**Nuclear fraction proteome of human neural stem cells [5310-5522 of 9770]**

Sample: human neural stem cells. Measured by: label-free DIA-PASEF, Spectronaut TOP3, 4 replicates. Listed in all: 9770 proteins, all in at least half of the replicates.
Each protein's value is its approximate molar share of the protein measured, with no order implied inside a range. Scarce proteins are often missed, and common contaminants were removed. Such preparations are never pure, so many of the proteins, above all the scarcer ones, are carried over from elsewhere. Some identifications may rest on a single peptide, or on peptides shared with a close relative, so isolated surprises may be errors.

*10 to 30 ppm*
{"Gene": "ABCA7", "Accession": "Q8IZY2", "Name": "Phospholipid-transporting ATPase ABCA7"}
{"Gene": "AK1", "Accession": "P00568", "Name": "Adenylate kinase isoenzyme 1"}
{"Gene": "AKT2", "Accession": "P31751", "Name": "RAC-beta serine/threonine-protein kinase"}
{"Gene": "ALDH4A1", "Accession": "P30038", "Name": "Delta-1-pyrroline-5-carboxylate dehydrogenase, mitochondrial"}
{"Gene": "ALDH5A1", "Accession": "P51649", "Name": "Succinate-semialdehyde dehydrogenase, mitochondrial"}
{"Gene": "AMPH", "Accession": "P49418", "Name": "Amphiphysin"}
{"Gene": "ANKRD28", "Accession": "O15084", "Name": "Serine/threonine-protein phosphatase 6 regulatory ankyrin repeat subunit A"}
{"Gene": "APC", "Accession": "P25054", "Name": "Adenomatous polyposis coli protein"}
{"Gene": "APOOL", "Accession": "Q6UXV4", "Name": "MICOS complex subunit MIC27"}
{"Gene": "ARG1", "Accession": "P05089", "Name": "Arginase-1"}
{"Gene": "ARL1", "Accession": "P40616", "Name": "ADP-ribosylation factor-like protein 1"}
{"Gene": "ARMT1", "Accession": "Q9H993", "Name": "Damage-control phosphatase ARMT1"}
{"Gene": "ASS1", "Accession": "P00966", "Name": "Argininosuccinate synthase"}
{"Gene": "ATG3", "Accession": "Q9NT62", "Name": "Ubiquitin-like-conjugating enzyme ATG3"}
{"Gene": "ATG4B", "Accession": "Q9Y4P1", "Name": "Cysteine protease ATG4B"}
{"Gene": "ATL3", "Accession": "Q6DD88", "Name": "Atlastin-3"}
{"Gene": "AVEN", "Accession": "Q9NQS1", "Name": "Cell death regulator Aven"}
{"Gene": "B3GALT6", "Accession": "Q96L58", "Name": "Beta-1,3-galactosyltransferase 6"}
{"Gene": "B9D2", "Accession": "Q9BPU9", "Name": "B9 domain-containing protein 2"}
{"Gene": "BLTP1", "Accession": "Q2LD37", "Name": "Bridge-like lipid transfer protein family member 1"}
{"Gene": "BMP2K", "Accession": "Q9NSY1", "Name": "BMP-2-inducible protein kinase"}
{"Gene": "BTRC", "Accession": "Q9Y297", "Name": "F-box/WD repeat-containing protein 1A"}
{"Gene": "CADM3", "Accession": "Q8N126", "Name": "Cell adhesion molecule 3"}
{"Gene": "CARMIL1", "Accession": "Q5VZK9", "Name": "F-actin-uncapping protein LRRC16A"}
{"Gene": "CBFB", "Accession": "Q13951", "Name": "Core-binding factor subunit beta"}
{"Gene": "CDON", "Accession": "Q4KMG0", "Name": "Cell adhesion molecule-related/down-regulated by oncogenes"}
{"Gene": "CENPM", "Accession": "Q9NSP4", "Name": "Centromere protein M"}
{"Gene": "CEP78", "Accession": "Q5JTW2", "Name": "Centrosomal protein of 78 kDa"}
{"Gene": "CEP83", "Accession": "Q9Y592", "Name": "Centrosomal protein of 83 kDa"}
{"Gene": "CEP97", "Accession": "Q8IW35", "Name": "Centrosomal protein of 97 kDa"}
{"Gene": "CERS4", "Accession": "Q9HA82", "Name": "Ceramide synthase 4"}
{"Gene": "CIBAR1", "Accession": "A1XBS5", "Name": "CBY1-interacting BAR domain-containing protein 1"}
{"Gene": "CLN6", "Accession": "Q9NWW5", "Name": "Ceroid-lipofuscinosis neuronal protein 6"}
{"Gene": "CNPY4", "Accession": "Q8N129", "Name": "Protein canopy homolog 4"}
{"Gene": "COMMD10", "Accession": "Q9Y6G5", "Name": "COMM domain-containing protein 10"}
{"Gene": "COMMD4", "Accession": "Q9H0A8", "Name": "COMM domain-containing protein 4"}
{"Gene": "COMMD9", "Accession": "Q9P000", "Name": "COMM domain-containing protein 9"}
{"Gene": "COQ8A", "Accession": "Q8NI60", "Name": "Atypical kinase COQ8A, mitochondrial"}
{"Gene": "COX7A2L", "Accession": "O14548", "Name": "Cytochrome c oxidase subunit 7A2-like, mitochondrial"}
{"Gene": "CPNE8", "Accession": "Q86YQ8", "Name": "Copine-8"}
{"Gene": "CPT2", "Accession": "P23786", "Name": "Carnitine O-palmitoyltransferase 2, mitochondrial"}
{"Gene": "CREBBP", "Accession": "Q92793", "Name": "CREB-binding protein"}
{"Gene": "CTH", "Accession": "P32929", "Name": "Cystathionine gamma-lyase"}
{"Gene": "DAB1", "Accession": "O75553", "Name": "Disabled homolog 1"}
{"Gene": "DDX55", "Accession": "Q8NHQ9", "Name": "ATP-dependent RNA helicase DDX55"}
{"Gene": "DGLUCY", "Accession": "Q7Z3D6", "Name": "D-glutamate cyclase, mitochondrial"}
{"Gene": "DIP2C", "Accession": "Q9Y2E4", "Name": "Disco-interacting protein 2 homolog C"}
{"Gene": "DLG5", "Accession": "Q8TDM6", "Name": "Disks large homolog 5"}
{"Gene": "DNAJC14", "Accession": "Q6Y2X3", "Name": "DnaJ homolog subfamily C member 14"}
{"Gene": "DOCK10", "Accession": "Q96BY6", "Name": "Dedicator of cytokinesis protein 10"}
{"Gene": "DOCK8", "Accession": "Q8NF50", "Name": "Dedicator of cytokinesis protein 8"}
{"Gene": "DUSP11", "Accession": "O75319", "Name": "RNA/RNP complex-1-interacting phosphatase"}
{"Gene": "EIF2AK4", "Accession": "Q9P2K8", "Name": "eIF-2-alpha kinase GCN2"}
{"Gene": "ELF1", "Accession": "P32519", "Name": "ETS-related transcription factor Elf-1"}
{"Gene": "ENTPD6", "Accession": "O75354", "Name": "Ectonucleoside triphosphate diphosphohydrolase 6"}
{"Gene": "FAM114A2", "Accession": "Q9NRY5", "Name": "Protein FAM114A2"}
{"Gene": "FAM76A", "Accession": "Q8TAV0", "Name": "Protein FAM76A"}
{"Gene": "FASTKD3", "Accession": "Q14CZ7", "Name": "FAST kinase domain-containing protein 3, mitochondrial"}
{"Gene": "FBXL19", "Accession": "Q6PCT2", "Name": "F-box/LRR-repeat protein 19"}
{"Gene": "FBXO10", "Accession": "Q9UK96", "Name": "F-box only protein 10"}
{"Gene": "FHL2", "Accession": "Q14192", "Name": "Four and a half LIM domains protein 2"}
{"Gene": "FMC1", "Accession": "Q96HJ9", "Name": "Protein FMC1 homolog"}
{"Gene": "GABARAPL1", "Accession": "Q9H0R8", "Name": "Gamma-aminobutyric acid receptor-associated protein-like 1"}
{"Gene": "GAS7", "Accession": "O60861", "Name": "Growth arrest-specific protein 7"}
{"Gene": "GATM", "Accession": "P50440", "Name": "Glycine amidinotransferase, mitochondrial"}
{"Gene": "GBE1", "Accession": "Q04446", "Name": "1,4-alpha-glucan-branching enzyme"}
{"Gene": "GEMIN4", "Accession": "P57678", "Name": "Gem-associated protein 4"}
{"Gene": "GID4", "Accession": "Q8IVV7", "Name": "Glucose-induced degradation protein 4 homolog"}
{"Gene": "GINS1", "Accession": "Q14691", "Name": "DNA replication complex GINS protein PSF1"}
{"Gene": "GOLGA5", "Accession": "Q8TBA6", "Name": "Golgin subfamily A member 5"}
{"Gene": "GRIA1", "Accession": "P42261", "Name": "Glutamate receptor 1"}
{"Gene": "GRID2IP", "Accession": "A4D2P6", "Name": "Delphilin"}
{"Gene": "GTPBP10", "Accession": "A4D1E9", "Name": "GTP-binding protein 10"}
{"Gene": "HAUS1", "Accession": "Q96CS2", "Name": "HAUS augmin-like complex subunit 1"}
{"Gene": "HIF1AN", "Accession": "Q9NWT6", "Name": "Hypoxia-inducible factor 1-alpha inhibitor"}
{"Gene": "IGFBP2", "Accession": "P18065", "Name": "Insulin-like growth factor-binding protein 2"}
{"Gene": "IKZF2", "Accession": "Q9UKS7", "Name": "Zinc finger protein Helios"}
{"Gene": "ING2", "Accession": "Q9H160", "Name": "Inhibitor of growth protein 2"}
{"Gene": "INPPL1", "Accession": "O15357", "Name": "Phosphatidylinositol 3,4,5-trisphosphate 5-phosphatase 2"}
{"Gene": "JDP2", "Accession": "Q8WYK2", "Name": "Jun dimerization protein 2"}
{"Gene": "KATNB1", "Accession": "Q9BVA0", "Name": "Katanin p80 WD40 repeat-containing subunit B1"}
{"Gene": "KIAA0930", "Accession": "Q6ICG6", "Name": "Uncharacterized protein KIAA0930"}
{"Gene": "KIF15", "Accession": "Q9NS87", "Name": "Kinesin-like protein KIF15"}
{"Gene": "KIF1B", "Accession": "O60333", "Name": "Kinesin-like protein KIF1B"}
{"Gene": "KIFBP", "Accession": "Q96EK5", "Name": "KIF-binding protein"}
{"Gene": "KLHL8", "Accession": "Q9P2G9", "Name": "Kelch-like protein 8"}
{"Gene": "KMT5C", "Accession": "Q86Y97", "Name": "Histone-lysine N-methyltransferase KMT5C"}
{"Gene": "LAPTM4B", "Accession": "Q86VI4", "Name": "Lysosomal-associated transmembrane protein 4B"}
{"Gene": "LIG4", "Accession": "P49917", "Name": "DNA ligase 4"}
{"Gene": "LIMS1", "Accession": "P48059", "Name": "LIM and senescent cell antigen-like-containing domain protein 1"}
{"Gene": "LMCD1", "Accession": "Q9NZU5", "Name": "LIM and cysteine-rich domains protein 1"}
{"Gene": "LOXL3", "Accession": "P58215", "Name": "Lysyl oxidase homolog 3"}
{"Gene": "LRRC8B", "Accession": "Q6P9F7", "Name": "Volume-regulated anion channel subunit LRRC8B"}
{"Gene": "LYRM7", "Accession": "Q5U5X0", "Name": "Complex III assembly factor LYRM7"}
{"Gene": "MAML1", "Accession": "Q92585", "Name": "Mastermind-like protein 1"}
{"Gene": "MAN2A2", "Accession": "P49641", "Name": "Alpha-mannosidase 2x"}
{"Gene": "MARVELD1", "Accession": "Q9BSK0", "Name": "MARVEL domain-containing protein 1"}
{"Gene": "MBLAC2", "Accession": "Q68D91", "Name": "Acyl-coenzyme A thioesterase MBLAC2"}
{"Gene": "MDP1", "Accession": "Q86V88", "Name": "Magnesium-dependent phosphatase 1"}
{"Gene": "MIEF1", "Accession": "L0R8F8", "Name": "Mitochondrial ribosome and complex I assembly factor AltMIEF1"}
{"Gene": "MIER2", "Accession": "Q8N344", "Name": "Mesoderm induction early response protein 2"}
{"Gene": "MKLN1", "Accession": "Q9UL63", "Name": "Muskelin"}
{"Gene": "MLF2", "Accession": "Q15773", "Name": "Myeloid leukemia factor 2"}
{"Gene": "MRPL20", "Accession": "Q9BYC9", "Name": "Large ribosomal subunit protein bL20m"}
{"Gene": "MRPL30", "Accession": "Q8TCC3", "Name": "Large ribosomal subunit protein uL30m"}
{"Gene": "MSL3B", "Accession": "P0C860", "Name": "MSL complex subunit 3B"}
{"Gene": "MTCL2", "Accession": "O94964", "Name": "Microtubule cross-linking factor 2"}
{"Gene": "MTMR9", "Accession": "Q96QG7", "Name": "Myotubularin-related protein 9"}
{"Gene": "MTO1", "Accession": "Q9Y2Z2", "Name": "5-taurinomethyluridine-[tRNA] synthase subunit MTO1, mitochondrial"}
{"Gene": "MVB12B", "Accession": "Q9H7P6", "Name": "Multivesicular body subunit 12B"}
{"Gene": "MYCN", "Accession": "P04198", "Name": "N-myc proto-oncogene protein"}
{"Gene": "NABP2", "Accession": "Q9BQ15", "Name": "SOSS complex subunit B1"}
{"Gene": "NACC2", "Accession": "Q96BF6", "Name": "Nucleus accumbens-associated protein 2"}
{"Gene": "NAGK", "Accession": "Q9UJ70", "Name": "N-acetyl-D-glucosamine kinase"}
{"Gene": "NFS1", "Accession": "Q9Y697", "Name": "Cysteine desulfurase"}
{"Gene": "NFU1", "Accession": "Q9UMS0", "Name": "NFU1 iron-sulfur cluster scaffold homolog, mitochondrial"}
{"Gene": "NID2", "Accession": "Q14112", "Name": "Nidogen-2"}
{"Gene": "NIPSNAP3A", "Accession": "Q9UFN0", "Name": "Protein NipSnap homolog 3A"}
{"Gene": "NLGN1", "Accession": "Q8N2Q7", "Name": "Neuroligin-1"}
{"Gene": "NLGN2", "Accession": "Q8NFZ4", "Name": "Neuroligin-2"}
{"Gene": "NMD3", "Accession": "Q96D46", "Name": "60S ribosomal export protein NMD3"}
{"Gene": "NR2E1", "Accession": "Q9Y466", "Name": "Nuclear receptor subfamily 2 group E member 1"}
{"Gene": "NUDT1", "Accession": "P36639", "Name": "Oxidized purine nucleoside triphosphate hydrolase"}
{"Gene": "OPA3", "Accession": "Q9H6K4", "Name": "Optic atrophy 3 protein"}
{"Gene": "OSBPL1A", "Accession": "Q9BXW6", "Name": "Oxysterol-binding protein-related protein 1"}
{"Gene": "PACSIN3", "Accession": "Q9UKS6", "Name": "Protein kinase C and casein kinase substrate in neurons protein 3"}
{"Gene": "PALB2", "Accession": "Q86YC2", "Name": "Partner and localizer of BRCA2"}
{"Gene": "PARD3B", "Accession": "Q8TEW8", "Name": "Partitioning defective 3 homolog B"}
{"Gene": "PARL", "Accession": "Q9H300", "Name": "Presenilin-associated rhomboid-like protein, mitochondrial"}
{"Gene": "PBDC1", "Accession": "Q9BVG4", "Name": "Protein PBDC1"}
{"Gene": "PCYOX1L", "Accession": "Q8NBM8", "Name": "Prenylcysteine oxidase 1-like"}
{"Gene": "PDCL3", "Accession": "Q9H2J4", "Name": "Phosducin-like protein 3"}
{"Gene": "PECR", "Accession": "Q9BY49", "Name": "Peroxisomal trans-2-enoyl-CoA reductase"}
{"Gene": "PHF19", "Accession": "Q5T6S3", "Name": "PHD finger protein 19"}
{"Gene": "PIBF1", "Accession": "Q8WXW3", "Name": "Progesterone-induced-blocking factor 1"}
{"Gene": "PIK3C2B", "Accession": "O00750", "Name": "Phosphatidylinositol 4-phosphate 3-kinase C2 domain-containing subunit beta"}
{"Gene": "PIK3C3", "Accession": "Q8NEB9", "Name": "Phosphatidylinositol 3-kinase catalytic subunit type 3"}
{"Gene": "PJA1", "Accession": "Q8NG27", "Name": "E3 ubiquitin-protein ligase Praja-1"}
{"Gene": "PKDCC", "Accession": "Q504Y2", "Name": "Extracellular tyrosine-protein kinase PKDCC"}
{"Gene": "PODN", "Accession": "Q7Z5L7", "Name": "Podocan"}
{"Gene": "POLQ", "Accession": "O75417", "Name": "DNA polymerase theta"}
{"Gene": "POLR2J", "Accession": "P52435", "Name": "DNA-directed RNA polymerase II subunit RPB11-a"}
{"Gene": "POLR3H", "Accession": "Q9Y535", "Name": "DNA-directed RNA polymerase III subunit RPC8"}
{"Gene": "POLRMT", "Accession": "O00411", "Name": "DNA-directed RNA polymerase, mitochondrial"}
{"Gene": "PRKAB1", "Accession": "Q9Y478", "Name": "5'-AMP-activated protein kinase subunit beta-1"}
{"Gene": "PRKD1", "Accession": "Q15139", "Name": "Serine/threonine-protein kinase D1"}
{"Gene": "PSMF1", "Accession": "Q92530", "Name": "Proteasome inhibitor PI31 subunit"}
{"Gene": "RAB27A", "Accession": "P51159", "Name": "Ras-related protein Rab-27A"}
{"Gene": "RAB31", "Accession": "Q13636", "Name": "Ras-related protein Rab-31"}
{"Gene": "RARS2", "Accession": "Q5T160", "Name": "Probable arginine--tRNA ligase, mitochondrial"}
{"Gene": "REXO4", "Accession": "Q9GZR2", "Name": "RNA exonuclease 4"}
{"Gene": "RHOBTB1", "Accession": "O94844", "Name": "Rho-related BTB domain-containing protein 1"}
{"Gene": "RNF138", "Accession": "Q8WVD3", "Name": "E3 ubiquitin-protein ligase RNF138"}
{"Gene": "RNF25", "Accession": "Q96BH1", "Name": "E3 ubiquitin-protein ligase RNF25"}
{"Gene": "RSBN1L", "Accession": "Q6PCB5", "Name": "Lysine-specific demethylase RSBN1L"}
{"Gene": "RTKN", "Accession": "Q9BST9", "Name": "Rhotekin"}
{"Gene": "RUFY1", "Accession": "Q96T51", "Name": "RUN and FYVE domain-containing protein 1"}
{"Gene": "S100A13", "Accession": "Q99584", "Name": "Protein S100-A13"}
{"Gene": "S100A9", "Accession": "P06702", "Name": "Protein S100-A9"}
{"Gene": "S1PR2", "Accession": "O95136", "Name": "Sphingosine 1-phosphate receptor 2"}
{"Gene": "SALL3", "Accession": "Q9BXA9", "Name": "Sal-like protein 3"}
{"Gene": "SAMHD1", "Accession": "Q9Y3Z3", "Name": "Deoxynucleoside triphosphate triphosphohydrolase SAMHD1"}
{"Gene": "SAP30L", "Accession": "Q9HAJ7", "Name": "Histone deacetylase complex subunit SAP30L"}
{"Gene": "SBNO1", "Accession": "A3KN83", "Name": "Protein strawberry notch homolog 1"}
{"Gene": "SCARB1", "Accession": "Q8WTV0", "Name": "Scavenger receptor class B member 1"}
{"Gene": "SCUBE1", "Accession": "Q8IWY4", "Name": "Signal peptide, CUB and EGF-like domain-containing protein 1"}
{"Gene": "SLC17A5", "Accession": "Q9NRA2", "Name": "Sialin"}
{"Gene": "SLC20A1", "Accession": "Q8WUM9", "Name": "Sodium-dependent phosphate transporter 1"}
{"Gene": "SLC25A20", "Accession": "O43772", "Name": "Mitochondrial carnitine/acylcarnitine carrier protein"}
{"Gene": "SLC2A10", "Accession": "O95528", "Name": "Solute carrier family 2, facilitated glucose transporter member 10"}
{"Gene": "SLC35F6", "Accession": "Q8N357", "Name": "Solute carrier family 35 member F6"}
{"Gene": "SLC38A7", "Accession": "Q9NVC3", "Name": "Sodium-coupled neutral amino acid transporter 7"}
{"Gene": "SLIT1", "Accession": "O75093", "Name": "Slit homolog 1 protein"}
{"Gene": "SMAP1", "Accession": "Q8IYB5", "Name": "Stromal membrane-associated protein 1"}
{"Gene": "SMARCA2", "Accession": "P51531", "Name": "SWI/SNF-related matrix-associated actin-dependent regulator of chromatin subfamily A member 2"}
{"Gene": "SPIN4", "Accession": "Q56A73", "Name": "Spindlin-4"}
{"Gene": "SRA1", "Accession": "Q9HD15", "Name": "Steroid receptor RNA activator 1"}
{"Gene": "SRGAP3", "Accession": "O43295", "Name": "SLIT-ROBO Rho GTPase-activating protein 3"}
{"Gene": "TIMM22", "Accession": "Q9Y584", "Name": "Mitochondrial import inner membrane translocase subunit Tim22"}
{"Gene": "TMEM164", "Accession": "Q5U3C3", "Name": "Transmembrane protein 164"}
{"Gene": "TMEM177", "Accession": "Q53S58", "Name": "Transmembrane protein 177"}
{"Gene": "TMEM230", "Accession": "Q96A57", "Name": "Transmembrane protein 230"}
{"Gene": "TMEM259", "Accession": "Q4ZIN3", "Name": "Membralin"}
{"Gene": "TMEM263", "Accession": "Q8WUH6", "Name": "Transmembrane protein 263"}
{"Gene": "TMOD2", "Accession": "Q9NZR1", "Name": "Tropomodulin-2"}
{"Gene": "TPRN", "Accession": "Q4KMQ1", "Name": "Taperin"}
{"Gene": "TRAPPC2L", "Accession": "Q9UL33", "Name": "Trafficking protein particle complex subunit 2-like protein"}
{"Gene": "TRMT5", "Accession": "Q32P41", "Name": "tRNA (guanine(37)-N(1))-methyltransferase"}
{"Gene": "TSR2", "Accession": "Q969E8", "Name": "Pre-rRNA-processing protein TSR2 homolog"}
{"Gene": "TTC17", "Accession": "Q96AE7", "Name": "Tetratricopeptide repeat protein 17"}
{"Gene": "TUT1", "Accession": "Q9H6E5", "Name": "Speckle targeted PIP5K1A-regulated poly(A) polymerase"}
{"Gene": "UBE2Z", "Accession": "Q9H832", "Name": "Ubiquitin-conjugating enzyme E2 Z"}
{"Gene": "UBE3A", "Accession": "Q05086", "Name": "Ubiquitin-protein ligase E3A"}
{"Gene": "UBL4A", "Accession": "P11441", "Name": "Ubiquitin-like protein 4A"}
{"Gene": "UBR5", "Accession": "O95071", "Name": "E3 ubiquitin-protein ligase UBR5"}
{"Gene": "UQCRH", "Accession": "P07919", "Name": "Cytochrome b-c1 complex subunit 6, mitochondrial"}
{"Gene": "USP19", "Accession": "O94966", "Name": "Ubiquitin carboxyl-terminal hydrolase 19"}
{"Gene": "USP24", "Accession": "Q9UPU5", "Name": "Ubiquitin carboxyl-terminal hydrolase 24"}
{"Gene": "USP36", "Accession": "Q9P275", "Name": "Ubiquitin carboxyl-terminal hydrolase 36"}
{"Gene": "VAT1L", "Accession": "Q9HCJ6", "Name": "Synaptic vesicle membrane protein VAT-1 homolog-like"}
{"Gene": "VMA22", "Accession": "Q96NT0", "Name": "Vacuolar ATPase assembly protein VMA22"}
{"Gene": "VPS11", "Accession": "Q9H270", "Name": "Vacuolar protein sorting-associated protein 11 homolog"}
{"Gene": "WDR25", "Accession": "Q64LD2", "Name": "WD repeat-containing protein 25"}
{"Gene": "WDR26", "Accession": "Q9H7D7", "Name": "WD repeat-containing protein 26"}
{"Gene": "ZC3HAV1L", "Accession": "Q96H79", "Name": "Zinc finger CCCH-type antiviral protein 1-like"}
{"Gene": "ZFHX2", "Accession": "Q9C0A1", "Name": "Zinc finger homeobox protein 2"}
{"Gene": "ZFYVE19", "Accession": "Q96K21", "Name": "Abscission/NoCut checkpoint regulator"}
{"Gene": "ZNF136", "Accession": "P52737", "Name": "Zinc finger protein 136"}
{"Gene": "ZNF451", "Accession": "Q9Y4E5", "Name": "E3 SUMO-protein ligase ZNF451"}
{"Gene": "ZNF564", "Accession": "Q8TBZ8", "Name": "Zinc finger protein 564"}
{"Gene": "ZNHIT1", "Accession": "O43257", "Name": "Zinc finger HIT domain-containing protein 1"}
{"Gene": "ZSCAN2", "Accession": "Q7Z7L9", "Name": "Zinc finger and SCAN domain-containing protein 2"}
{"Gene": "ZSCAN21", "Accession": "Q9Y5A6", "Name": "Zinc finger and SCAN domain-containing protein 21"}